## L7SZ01 (PHIKZ041.2), Pseudomonas phage phiKZ

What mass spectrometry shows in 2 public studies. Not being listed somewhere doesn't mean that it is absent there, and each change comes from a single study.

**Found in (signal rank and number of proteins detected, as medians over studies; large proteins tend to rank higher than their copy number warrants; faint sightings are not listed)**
  cultured cells (Pseudomonas aeruginosa with Pseudomonas phage phiKZ)	rank 390 of 2700 (1 study)

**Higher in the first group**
  Pseudomonas aeruginosa cells grown in culture | phiKZ infection (5 min) vs uninfected, without Juk | 14x (n=3)

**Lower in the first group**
  Pseudomonas aeruginosa cells grown in culture | Juk-expressing vs Juk-lacking cells, both infected with phiKZ for 5 min | 4.3x (n=3)